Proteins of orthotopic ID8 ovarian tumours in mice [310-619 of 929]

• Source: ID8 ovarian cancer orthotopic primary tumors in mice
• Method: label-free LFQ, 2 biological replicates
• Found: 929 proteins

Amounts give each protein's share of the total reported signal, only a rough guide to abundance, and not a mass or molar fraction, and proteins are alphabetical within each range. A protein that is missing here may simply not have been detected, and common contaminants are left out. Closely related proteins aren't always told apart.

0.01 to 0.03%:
• Abcb6
• Abhd11
• Ablim1
• Acad12
• Acad8
• Acot13
• Acot9
• Acsbg1
• Actr1a
• Acyp1
• Adgrg1
• Adh5
• Adhfe1
• Adk
• Afdn
• Ak1
• Akap8
• Akr7a2
• Aldh3a2
• Aldh7a1
• Amacr
• Anp32a
• Anxa11
• Ap2s1
• Apoh
• Apool
• Arcn1
• Arfip1
• Arid2
• Arl1
• As3mt
• Atic
• Atp1a1
• Atxn10
• Auh
• Bad
• Bckdha
• Bcl2l13
• Bcl7c/Bcl7b/Bcl7a
• Bola1
• Bola2
• Bphl
• Brd7
• Bzw1
• C3
• Cavin3
• Cbr4
• Cd2bp2
• Cdc37
• Cdc40
• Cdc5l
• Cdv3
• Celf1
• Cetn2
• Cfd
• Champ1
• Cherp
• Chtop
• Coa3
• Coa7
• Colgalt1
• Cops3
• Cops4
• Cops6
• Cops7a
• Cpsf3
• Cpsf7
• Creg1
• Cst3
• Cstf2
• Ctsa
• Cybc1
• Cygb
• Dctn1
• Ddx23
• Decr2
• Dek
• Deptor
• Dguok
• Dhrs4
• Dlg1
• Dnajc10
• Dnm1l
• Dpm1
• Dpp3
• Dr1
• Dtnb
• Dusp3
• Echdc3
• Ecm1
• Efemp2
• Eif1/Eif1b
• Eif3j1/Eif3j2
• Eif4e
• Epb41
• Fdx1
• Fkbp14
• Fkbp4
• Fkbp5
• Gaa
• Gar1
• Gata4
• Gfer
• Gls
• Gm2a
• Gmps
• Gnaq
• Grb2
• Grcc10
• Hax1
• Hcfc1
• Hdhd5
• Hexa
• Hexb
• Hmga1
• Hp
• Hsd17b11
• Hsd17b8
• Hspa12a
• Hspb8
• Igha
• Ighg2b
• Ik
• Iscu
• Isy1
• Itih2
• Jcad
• Kank3
• Kctd14
• Kdm1a
• Khdrbs1
• Kpna4
• Lamp2
• Lap3
• Ldhd
• Leo1
• Loxl1
• Lrg1
• Lsp1
• Lsr
• Lyrm4
• Max
• Mccc1
• Mccc2
• Mfap2
• Mmut
• Mrpl41
• Mrps22
• Mtco2
• Mtdh
• Mtfr1l
• Mthfd1l
• Myg1
• Nadk2
• Naglu
• Ncbp1
• Ncoa5
• Ncstn
• Ndufa6
• Ndufc2
• Nes
• Nfib
• Nfs1
• Ngp
• Nherf2
• Nhp2
• Niban1
• Nipsnap3b
• Nit1
• Nln
• Noc4l
• Npepps
• Nudt19
• Nudt9
• Nup188
• Nup88
• Ogn
• P3h1
• P3h4
• Pabpn1
• Pafah1b3
• Papln
• Parva
• Paxbp1
• Pbrm1
• Pcmt1
• Pcolce
• Pdhx
• Pdk3
• Pdzd11
• Pelp1
• Pfdn2
• Pgls
• Pgp
• Phpt1
• Pin1
• Pitrm1
• Plrg1
• Pls3
• Plxdc2
• Pmpca
• Pmpcb
• Pnpo
• Poglut3
• Ppa2
• Ppic
• Ppl
• Ppox
• Ppp2ca
• Prkar1a
• Prkar2b
• Prmt1
• Prp4k
• Prpf31
• Prpf38a
• Psma6
• Psmb6
• Psmd13
• Psmd5
• Psmd7
• Psmd9
• Ptk7
• Ptpa
• Ptpn1
• Pxdn
• Qki
• Rab10
• Rab11fip5
• Rab21
• Rab31
• Rai14
• Rala
• Rangap1
• Rbbp9
• Rbm10
• Rbm17
• Rbm22
• Rbm4
• Rbms1/Rbms3
• Rbms2
• Rbx1
• Rmdn1
• Rpa1
• Rpa3
• Rpl32
• Rpl36
• Rpl7a
• Rps29
• Rps9
• Rrm1
• Rsf1
• S100a9
• Sap18
• Sart1
• Scpep1
• Sec11a
• Sec63
• Septin7
• Serbp1
• Serpina3n
• Serpinf1
• Sgta
• Shtn1
• Sil1
• Slirp
• Smarcb1
• Smc1a
• Snap23
• Snx1
• Snx18
• Snx9
• Son
• Spr
• Sri
• Stag1
• Star
• Stk3
• Strap
• Tbl3
• Tcerg1
• Thoc7
• Timm10b
• Tmem109
• Tmem65
• Tnpo1
• Tns3
• Tom1
• Tp53bp1
• Triap1
• Trnt1
• Ube2i
• Ubp1/Tfcp2
• Ubqln4
• Uchl3/Uchl4
• Ufl1
• Usp39
• Utp18
• Wbp11
• Wbp2
• Wdr12
• Wdr36
• Xpo1
• Ythdc1
• Zbtb20
• Zc3h14
• Zc3h18
• Zc3hc1
• Zfr
• Zp2
• Zp3